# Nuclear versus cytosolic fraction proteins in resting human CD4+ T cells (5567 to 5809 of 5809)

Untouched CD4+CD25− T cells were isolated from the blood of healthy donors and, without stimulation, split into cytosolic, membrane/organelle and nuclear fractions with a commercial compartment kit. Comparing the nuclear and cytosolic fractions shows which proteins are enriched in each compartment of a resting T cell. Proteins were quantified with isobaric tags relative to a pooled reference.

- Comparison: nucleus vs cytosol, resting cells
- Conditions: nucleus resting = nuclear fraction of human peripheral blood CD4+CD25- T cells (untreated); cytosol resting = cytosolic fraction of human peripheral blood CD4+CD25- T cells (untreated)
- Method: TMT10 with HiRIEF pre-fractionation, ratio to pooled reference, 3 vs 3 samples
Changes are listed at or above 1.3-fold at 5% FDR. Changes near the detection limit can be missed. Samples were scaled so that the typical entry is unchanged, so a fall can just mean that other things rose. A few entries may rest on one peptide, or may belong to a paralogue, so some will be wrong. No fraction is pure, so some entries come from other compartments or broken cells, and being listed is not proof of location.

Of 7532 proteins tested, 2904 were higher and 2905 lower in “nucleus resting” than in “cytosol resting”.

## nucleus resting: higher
gene name	accession	name	fold change	consistent replicates
PNPT1	Q8TCS8	Polyribonucleotide nucleotidyltransferase 1, mitochondrial	1.5×	3/3
DNMT3A	Q9Y6K1	DNA (cytosine-5)-methyltransferase 3A	1.5×	3/3
SCAMP3	O14828	Secretory carrier-associated membrane protein 3	1.5×	3/3
COX15	Q7KZN9	Heme A synthase COX15	1.5×	3/3
ALDH18A1	P54886	Delta-1-pyrroline-5-carboxylate synthase	1.5×	3/3
PLOD3	O60568	Multifunctional procollagen lysine hydroxylase and glycosyltransferase LH3	1.5×	3/3
CDIPT	O14735	CDP-diacylglycerol--inositol 3-phosphatidyltransferase	1.5×	3/3
AK2	P54819	Adenylate kinase 2, mitochondrial	1.5×	3/3
SYTL3	Q4VX76	Synaptotagmin-like protein 3	1.5×	3/3
ZDHHC5	Q9C0B5	Palmitoyltransferase ZDHHC5	1.5×	3/3
ACSL1	ENSP00000426244.1	acyl-CoA synthetase long-chain family member 1	1.5×	3/3
NDUFB6	O95139	NADH dehydrogenase [ubiquinone] 1 beta subcomplex subunit 6	1.5×	3/3
TMX1	Q9H3N1	Thioredoxin-related transmembrane protein 1	1.5×	3/3
HADH	Q16836	Hydroxyacyl-coenzyme A dehydrogenase, mitochondrial	1.5×	3/3
CDC42SE1	Q9NRR8	CDC42 small effector protein 1	1.5×	3/3
NUDT19	A8MXV4	Acyl-coenzyme A diphosphatase NUDT19	1.5×	3/3
AIM1	ENSP00000358062.3	absent in melanoma 1	1.5×	3/3
LCK	P06239	Tyrosine-protein kinase Lck	1.5×	3/3
ZNF579	Q8NAF0	Zinc finger protein 579	1.5×	3/3
MRPL40	Q9NQ50	Large ribosomal subunit protein mL40	1.5×	3/3
GLG1	Q92896	Golgi apparatus protein 1	1.5×	3/3
MANF	P55145	Mesencephalic astrocyte-derived neurotrophic factor	1.5×	3/3
TRABD	Q9H4I3	TraB domain-containing protein	1.5×	3/3
RAD50	Q92878	DNA repair protein RAD50	1.5×	3/3
ATP13A1	Q9HD20	Endoplasmic reticulum transmembrane helix translocase	1.5×	3/3
ERBIN	ENSP00000370322.1	erbb2 interacting protein	1.5×	3/3
ITGAL	P20701	Integrin alpha-L	1.5×	3/3
GLUD1	P00367	Glutamate dehydrogenase 1, mitochondrial	1.5×	3/3
COLGALT1	Q8NBJ5	Procollagen galactosyltransferase 1	1.5×	3/3
XRCC5	P13010	X-ray repair cross-complementing protein 5	1.5×	3/3
TFRC	P02786	Transferrin receptor protein 1	1.5×	3/3
LRPAP1	ENSP00000421922.1	LDL receptor related protein associated protein 1	1.5×	3/3
PRPF18	Q99633	Pre-mRNA-splicing factor 18	1.5×	3/3
BUD23	O43709	18S rRNA (guanine-N(7))-methyltransferase	1.5×	3/3
MRPS10	P82664	Small ribosomal subunit protein uS10m	1.5×	3/3
SRP9	P49458	Signal recognition particle 9 kDa protein	1.5×	3/3
KLF13	ENSP00000481494.1	Kruppel like factor 13	1.5×	3/3
DPM3	Q9P2X0	Dolichol-phosphate mannosyltransferase subunit 3	1.5×	3/3
SLC16A7	O60669	Monocarboxylate transporter 2	1.5×	3/3
ACADS	P16219	Short-chain specific acyl-CoA dehydrogenase, mitochondrial	1.5×	3/3
JAML	Q86YT9	Junctional adhesion molecule-like	1.5×	3/3
TMEM245	Q9H330	Transmembrane protein 245	1.5×	3/3
RRAS	P10301	Ras-related protein R-Ras	1.5×	3/3
SLC4A2	P04920	Anion exchange protein 2	1.4×	3/3
SLC25A22	Q9H936	Mitochondrial glutamate carrier 1	1.4×	3/3
ALG1	Q9BT22	Chitobiosyldiphosphodolichol beta-mannosyltransferase	1.4×	3/3
TSPAN14	Q8NG11	Tetraspanin-14	1.4×	3/3
SPTLC2	O15270	Serine palmitoyltransferase 2	1.4×	3/3
MGAT1	P26572	Alpha-1,3-mannosyl-glycoprotein 2-beta-N-acetylglucosaminyltransferase	1.4×	3/3
TRIM13	O60858	E3 ubiquitin-protein ligase TRIM13	1.4×	3/3
ACAD8	Q9UKU7	Isobutyryl-CoA dehydrogenase, mitochondrial	1.4×	3/3
ITGB1	P05556	Integrin beta-1	1.4×	3/3
BST2	Q10589	Bone marrow stromal antigen 2	1.4×	3/3
ACSL6	ENSP00000413329.1	acyl-CoA synthetase long-chain family member 6	1.4×	3/3
MT-CO2	P00403	Cytochrome c oxidase subunit 2	1.4×	3/3
TACO1	Q9BSH4	Translational activator of cytochrome c oxidase 1	1.4×	3/3
EPB41L2	ENSP00000436348.1	erythrocyte membrane protein band 4.1 like 2	1.4×	3/3
F11R	Q9Y624	Junctional adhesion molecule A	1.4×	3/3
COX6C	P09669	Cytochrome c oxidase subunit 6C	1.4×	3/3
CDKN2AIPNL	Q96HQ2	CDKN2AIP N-terminal-like protein	1.4×	3/3
DRAM2	Q6UX65	DNA damage-regulated autophagy modulator protein 2	1.4×	3/3
JAK3	P52333	Tyrosine-protein kinase JAK3	1.4×	3/3
LRCH4	ENSP00000419674.1	leucine rich repeats and calponin homology domain containing 4	1.4×	3/3
ALDH6A1	Q02252	Methylmalonate-semialdehyde/malonate-semialdehyde dehydrogenase [acylating], mitochondrial	1.4×	3/3
IGF2R	P11717	Cation-independent mannose-6-phosphate receptor	1.4×	3/3
SYTL1	Q8IYJ3	Synaptotagmin-like protein 1	1.4×	3/3
C19orf25	Q9UFG5	UPF0449 protein C19orf25	1.4×	3/3
ACSS1	Q9NUB1	Acetyl-coenzyme A synthetase 2-like, mitochondrial	1.4×	3/3
OCC1	Q8TAD7	Overexpressed in colon carcinoma 1 protein	1.4×	3/3
STXBP3	O00186	Syntaxin-binding protein 3	1.4×	3/3
PC	P11498	Pyruvate carboxylase, mitochondrial	1.4×	3/3
ISCU	Q9H1K1	Iron-sulfur cluster assembly enzyme ISCU	1.4×	3/3
RNF40	O75150	E3 ubiquitin-protein ligase BRE1B	1.4×	3/3
SPG7	ENSP00000268704.2	SPG7, paraplegin matrix AAA peptidase subunit	1.4×	3/3
NDUFS4	O43181	NADH dehydrogenase [ubiquinone] iron-sulfur protein 4, mitochondrial	1.4×	3/3
ACSF3	Q4G176	Malonate--CoA ligase ACSF3, mitochondrial	1.4×	3/3
TRIP11	Q15643	Thyroid receptor-interacting protein 11	1.4×	3/3
FAM3A	P98173	Protein FAM3A	1.4×	3/3
ATAD1	Q8NBU5	Outer mitochondrial transmembrane helix translocase	1.4×	3/3
CLPP	Q16740	ATP-dependent Clp protease proteolytic subunit, mitochondrial	1.4×	3/3
SIGMAR1	Q99720	Sigma non-opioid intracellular receptor 1	1.4×	3/3
UBE2G2	P60604	Ubiquitin-conjugating enzyme E2 G2	1.4×	3/3
B3GLCT	Q6Y288	Beta-1,3-glucosyltransferase	1.4×	3/3
GPR171	O14626	G-protein coupled receptor 171	1.4×	3/3
VAMP8	Q9BV40	Vesicle-associated membrane protein 8	1.4×	3/3
DHRS3	O75911	Short-chain dehydrogenase/reductase 3	1.4×	3/3
YY1AP1	Q9H869	YY1-associated protein 1	1.4×	3/3
CD3E	ENSP00000433975.1	CD3e molecule	1.4×	3/3
ZNF217	O75362	Zinc finger protein 217	1.4×	3/3
TRAV8-2	A0A0B4J237	T cell receptor alpha variable 8-2	1.4×	3/3
NPM3	O75607	Nucleoplasmin-3	1.4×	3/3
ANO6	Q4KMQ2	Anoctamin-6	1.4×	3/3
NARS2	Q96I59	Asparaginyl-tRNA synthetase	1.4×	3/3
ETHE1	O95571	Persulfide dioxygenase ETHE1, mitochondrial	1.4×	3/3
DHRS1	Q96LJ7	Dehydrogenase/reductase SDR family member 1	1.4×	3/3
CD27	P26842	CD27 antigen	1.4×	3/3
MRPS18A	ENSP00000398679.1	mitochondrial ribosomal protein S18A	1.4×	3/3
STX18	ENSP00000426648.1	syntaxin 18	1.4×	3/3
GK	P32189	Glycerol kinase	1.4×	3/3
XRCC6	P12956	X-ray repair cross-complementing protein 6	1.4×	3/3
CD151	P48509	CD151 antigen	1.4×	3/3
CD3D	P04234	T-cell surface glycoprotein CD3 delta chain	1.4×	3/3
STX4	Q12846	Syntaxin-4	1.4×	3/3
NEU3	Q9UQ49	Sialidase-3	1.4×	3/3
SARDH	Q9UL12	Sarcosine dehydrogenase, mitochondrial	1.4×	3/3
ITGB2	ENSP00000303242.5	integrin subunit beta 2	1.4×	3/3
ATM	Q13315	Serine-protein kinase ATM	1.4×	3/3
TMC6	Q7Z403	Transmembrane channel-like protein 6	1.4×	3/3
TNFRSF13C	Q96RJ3	Tumor necrosis factor receptor superfamily member 13C	1.4×	3/3
RNMT	O43148	mRNA cap guanine-N(7) methyltransferase	1.4×	3/3
STX17	P56962	Syntaxin-17	1.4×	3/3
WAC	Q9BTA9	WW domain-containing adapter protein with coiled-coil	1.4×	3/3
UQCRC2	P22695	Cytochrome b-c1 complex subunit 2, mitochondrial	1.3×	3/3
RAB20	Q9NX57	Ras-related protein Rab-20	1.3×	3/3
GABPA	Q06546	GA-binding protein alpha chain	1.3×	3/3
ATP11B	Q9Y2G3	Phospholipid-transporting ATPase IF	1.3×	3/3
UQCRFS1	P47985	Cytochrome b-c1 complex subunit Rieske, mitochondrial	1.3×	3/3
POLR3B	Q9NW08	DNA-directed RNA polymerase III subunit RPC2	1.3×	3/3
ICAM1	P05362	Intercellular adhesion molecule 1	1.3×	3/3
ATP11C	ENSP00000359588.1	ATPase phospholipid transporting 11C	1.3×	3/3
FAM169A	ENSP00000424578.1	family with sequence similarity 169 member A	1.3×	3/3

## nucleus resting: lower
gene	protein id	description	fold change	consistent replicates
PPP4R2	Q9NY27	Serine/threonine-protein phosphatase 4 regulatory subunit 2	1.6×	3/3
BORCS5	ENSP00000443023.1	BLOC-1 related complex subunit 5	1.6×	3/3
RNF13	O43567	E3 ubiquitin-protein ligase RNF13	1.6×	3/3
TDP2	O95551	Tyrosyl-DNA phosphodiesterase 2	1.6×	3/3
NCDN	Q9UBB6	Neurochondrin	1.6×	3/3
TLK1	Q9UKI8	Serine/threonine-protein kinase tousled-like 1	1.6×	3/3
ASF1A	Q9Y294	Histone chaperone ASF1A	1.6×	3/3
NCOA3	Q9Y6Q9	Nuclear receptor coactivator 3	1.6×	3/3
RPL15	P61313	Large ribosomal subunit protein eL15	1.6×	3/3
KCTD5	Q9NXV2	BTB/POZ domain-containing protein KCTD5	1.6×	3/3
GPSM3	ENSP00000431348.1	G-protein signaling modulator 3	1.6×	3/3
MARCKS	P29966	Myristoylated alanine-rich C-kinase substrate	1.6×	3/3
IL32	P24001	Interleukin-32	1.5×	3/3
LRRFIP2	Q9Y608	Leucine-rich repeat flightless-interacting protein 2	1.5×	3/3
MARF1	Q9Y4F3	Meiosis regulator and mRNA stability factor 1	1.5×	3/3
STK24	ENSP00000380651.3	serine/threonine kinase 24	1.5×	3/3
FAM50A	Q14320	Protein FAM50A	1.5×	3/3
RTF2	Q9BY42	Replication termination factor 2	1.5×	3/3
SH3KBP1	Q96B97	SH3 domain-containing kinase-binding protein 1	1.5×	3/3
PIK3C2A	O00443	Phosphatidylinositol 4-phosphate 3-kinase C2 domain-containing subunit alpha	1.5×	3/3
RNLS	ENSP00000387577.2	renalase, FAD dependent amine oxidase	1.5×	3/3
FUBP1	Q96AE4	Far upstream element-binding protein 1	1.5×	3/3
TNIP2	Q8NFZ5	TNFAIP3-interacting protein 2	1.5×	3/3
PLA2G6	O60733	85/88 kDa calcium-independent phospholipase A2	1.5×	3/3
EMC6	Q9BV81	ER membrane protein complex subunit 6	1.5×	3/3
SNAP29	O95721	Synaptosomal-associated protein 29	1.5×	3/3
SPATA13	Q96N96	Spermatogenesis-associated protein 13	1.5×	3/3
NCOA1	Q15788	Nuclear receptor coactivator 1	1.5×	3/3
RPL35A	P18077	Large ribosomal subunit protein eL33	1.5×	3/3
AGO1	Q9UL18	Protein argonaute-1	1.5×	3/3
GPD1L	Q8N335	Glycerol-3-phosphate dehydrogenase 1-like protein	1.5×	3/3
TRMT1	Q9NXH9	tRNA (guanine(26)-N(2))-dimethyltransferase	1.5×	3/3
ABTB3	A6QL63	Ankyrin repeat- and BTB/POZ domain-containing protein 3	1.5×	3/3
PLEKHA5	Q9HAU0	Pleckstrin homology domain-containing family A member 5	1.5×	3/3
DERPC	P0CG12	Decreased expression in renal and prostate cancer protein	1.5×	3/3
USP34	Q70CQ2	Ubiquitin carboxyl-terminal hydrolase 34	1.5×	3/3
RPTOR	Q8N122	Regulatory-associated protein of mTOR	1.5×	3/3
EEIG1	Q5T9C2	Early estrogen-induced gene 1 protein	1.5×	3/3
MARK3	P27448	MAP/microtubule affinity-regulating kinase 3	1.5×	3/3
WDR13	Q9H1Z4	WD repeat-containing protein 13	1.5×	3/3
PXK	ENSP00000417903.1	PX domain containing serine/threonine kinase like	1.5×	3/3
RALBP1	Q15311	RalA-binding protein 1	1.5×	3/3
ALKBH1	Q13686	Nucleic acid dioxygenase ALKBH1	1.5×	3/3
LDB1	ENSP00000392466.1	LIM domain binding 1	1.5×	3/3
R3HCC1L	ENSP00000298999.3	R3H domain and coiled-coil containing 1 like	1.5×	3/3
SRPK1	Q96SB4	SRSF protein kinase 1	1.5×	3/3
RIPOR1	Q6ZS17	Rho family-interacting cell polarization regulator 1	1.5×	3/3
ANKRD27	Q96NW4	Ankyrin repeat domain-containing protein 27	1.5×	3/3
ERI1	Q8IV48	3'-5' exoribonuclease 1	1.5×	3/3
SRP19	ENSP00000482018.1	signal recognition particle 19kDa	1.5×	3/3
BORCS6	Q96GS4	BLOC-1-related complex subunit 6	1.5×	3/3
KYAT3	Q6YP21	Kynurenine--oxoglutarate transaminase 3	1.5×	3/3
NLRC5	Q86WI3	Protein NLRC5	1.5×	3/3
KRIT1	O00522	Krev interaction trapped protein 1	1.5×	3/3
TRIM11	Q96F44	E3 ubiquitin-protein ligase TRIM11	1.5×	3/3
PCM1	Q15154	Pericentriolar material 1 protein	1.5×	3/3
TNFAIP8L2	Q6P589	Tumor necrosis factor alpha-induced protein 8-like protein 2	1.5×	3/3
MITD1	Q8WV92	MIT domain-containing protein 1	1.5×	3/3
ACLY	P53396	ATP-citrate synthase	1.5×	3/3
RAB5B	P61020	Ras-related protein Rab-5B	1.5×	3/3
MPST	P25325	3-mercaptopyruvate sulfurtransferase	1.5×	3/3
LGALS3BP	Q08380	Galectin-3-binding protein	1.5×	3/3
ASCC1	Q8N9N2	Activating signal cointegrator 1 complex subunit 1	1.5×	3/3
NF2	P35240	Merlin	1.5×	3/3
ADAT1	Q9BUB4	tRNA-specific adenosine deaminase 1	1.5×	3/3
ASB3	Q9Y575	Ankyrin repeat and SOCS box protein 3	1.5×	3/3
PURA	Q00577	Transcriptional activator protein Pur-alpha	1.5×	3/3
BORCS8	Q96FH0	BLOC-1-related complex subunit 8	1.5×	3/3
CST7	O76096	Cystatin-F	1.5×	3/3
UBAP2L	Q14157	Ubiquitin-associated protein 2-like	1.5×	3/3
HELZ2	ENSP00000417401.1	helicase with zinc finger 2	1.5×	3/3
AP2S1	P53680	AP-2 complex subunit sigma	1.5×	3/3
PURB	Q96QR8	Transcriptional regulator protein Pur-beta	1.5×	3/3
VPS13C	Q709C8	Intermembrane lipid transfer protein VPS13C	1.4×	3/3
ARAP2	Q8WZ64	Arf-GAP with Rho-GAP domain, ANK repeat and PH domain-containing protein 2	1.4×	3/3
PRF1	P14222	Perforin-1	1.4×	3/3
IRF2BPL	Q9H1B7	Probable E3 ubiquitin-protein ligase IRF2BPL	1.4×	3/3
KIF16B	ENSP00000489838.1	kinesin family member 16B	1.4×	3/3
ARRDC1	Q8N5I2	Arrestin domain-containing protein 1	1.4×	3/3
PRMT1	Q99873	Protein arginine N-methyltransferase 1	1.4×	3/3
CCDC117	Q8IWD4	Coiled-coil domain-containing protein 117	1.4×	3/3
MKLN1	ENSP00000398094.2	muskelin 1	1.4×	3/3
NHSL2	Q5HYW2	NHS-like protein 2	1.4×	3/3
CLTA	P09496	Clathrin light chain A	1.4×	3/3
HIRIP3	Q9BW71	HIRA-interacting protein 3	1.4×	3/3
XRN1	Q8IZH2	5'-3' exoribonuclease 1	1.4×	3/3
MYO9A	ENSP00000456192.1	myosin IXA	1.4×	3/3
DR1	Q01658	Protein Dr1	1.4×	3/3
IMPDH2	ENSP00000393525.1	IMP (inosine 5'-monophosphate) dehydrogenase 2	1.4×	3/3
GRN	P28799	Progranulin	1.4×	3/3
AGO4	Q9HCK5	Protein argonaute-4	1.4×	3/3
SSB	P05455	Lupus La protein	1.4×	3/3
UTRN	P46939	Utrophin	1.4×	3/3
MLH1	P40692	DNA mismatch repair protein Mlh1	1.4×	3/3
TUT1	Q9H6E5	Speckle targeted PIP5K1A-regulated poly(A) polymerase	1.4×	3/3
CROT	ENSP00000411983.1	carnitine O-octanoyltransferase	1.4×	3/3
ARHGEF3	ENSP00000418826.1	Rho guanine nucleotide exchange factor 3	1.4×	3/3
GTF2F1	P35269	General transcription factor IIF subunit 1	1.4×	3/3
MAP4K4	O95819	Mitogen-activated protein kinase kinase kinase kinase 4	1.4×	3/3
RAB19	A4D1S5	Ras-related protein Rab-19	1.4×	3/3
DCUN1D4	Q92564	DCN1-like protein 4	1.4×	3/3
NAPG	Q99747	Gamma-soluble NSF attachment protein	1.4×	3/3
APEX1	P27695	DNA repair nuclease/redox regulator APEX1	1.4×	3/3
MIER1	Q8N108	Mesoderm induction early response protein 1	1.4×	3/3
PPP4R3A	Q6IN85	Serine/threonine-protein phosphatase 4 regulatory subunit 3A	1.4×	3/3
SMARCAD1	Q9H4L7	SWI/SNF-related matrix-associated actin-dependent regulator of chromatin subfamily A containing DEAD/H box 1	1.4×	3/3
NME3	Q13232	Nucleoside diphosphate kinase 3	1.4×	3/3
HAUS2	Q9NVX0	HAUS augmin-like complex subunit 2	1.4×	3/3
ZNF511	Q8NB15	Zinc finger protein 511	1.4×	3/3
WDR53	Q7Z5U6	WD repeat-containing protein 53	1.4×	3/3
ARL8A	Q96BM9	ADP-ribosylation factor-like protein 8A	1.4×	3/3
TDP1	Q9NUW8	Tyrosyl-DNA phosphodiesterase 1	1.4×	3/3
AGAP3	ENSP00000480655.1	ArfGAP with GTPase domain, ankyrin repeat and PH domain 3	1.3×	3/3
REPS1	Q96D71	RalBP1-associated Eps domain-containing protein 1	1.3×	3/3
SRP54	P61011	Signal recognition particle subunit SRP54	1.3×	3/3
SRP72	ENSP00000342181.5	signal recognition particle 72kDa	1.3×	3/3
LZTR1	ENSP00000215739.8	leucine-zipper-like transcription regulator 1	1.3×	3/3
NACC1	Q96RE7	Nucleus accumbens-associated protein 1	1.3×	3/3
RAD17	O75943	Cell cycle checkpoint protein RAD17	1.3×	3/3
SIRT5	Q9NXA8	NAD-dependent protein deacylase sirtuin-5, mitochondrial	1.3×	3/3
GORAB	Q5T7V8	RAB6-interacting golgin	1.3×	3/3
RANBP6	O60518	Ran-binding protein 6	1.3×	3/3